**ARMC8 (Armadillo repeat-containing protein 8), Gallus gallus [A0A1D5PP06]**

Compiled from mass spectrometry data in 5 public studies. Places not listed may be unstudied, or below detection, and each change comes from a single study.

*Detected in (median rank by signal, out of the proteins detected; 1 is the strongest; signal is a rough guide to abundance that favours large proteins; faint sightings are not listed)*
  midbrain [rank 1800 of 5800 (1 study)]
  DT40 cells [rank 2700 of 5100 (2 studies, 2400 to 3000)]
  brain [rank 3100 of 6300 (1 study)]
  chondrogenic micromass culture [rank 3400 of 5900 (1 study)]